Title: CDPK4 (Calcium-dependent protein kinase 4) in Plasmodium falciparum

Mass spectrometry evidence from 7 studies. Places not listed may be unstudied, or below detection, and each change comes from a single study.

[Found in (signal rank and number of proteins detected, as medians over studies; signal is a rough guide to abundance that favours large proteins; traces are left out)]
stage V gametocytes [no. 56 of 2300 (1 study)]
ookinetes [no. 100 of 1400 (1 study)]
gametocytes [no. 810 of 3300 (2 studies, 400 to 1200)]
cultured cells [no. 1100 of 3800 (2 studies, 490 to 1700)]
asexual blood stage (Plasmodium falciparum with Homo sapiens) [no. 1500 of 5900 (1 study)]

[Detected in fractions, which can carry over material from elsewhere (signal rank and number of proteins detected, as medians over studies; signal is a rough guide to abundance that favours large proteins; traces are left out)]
gametocytes, 25-35% sucrose fraction [no. 350 of 1600 (1 study)]

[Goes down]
GID2 knockout vs wild type — Plasmodium falciparum parasites in cultured human red blood cells, whole cell lysate — 1.8x (n=5)
DPL deletion vs wild type, day 6 — Plasmodium falciparum IGP2 gametocytes in cultured human red blood cells — 2.6x (n=4)
DPL deletion vs wild type, day 9 — Plasmodium falciparum IGP2 gametocytes in cultured human red blood cells — 2.9x (n=4)
DPL deletion vs wild type, day 12 — Plasmodium falciparum IGP2 gametocytes in cultured human red blood cells — 4.7x (n=4)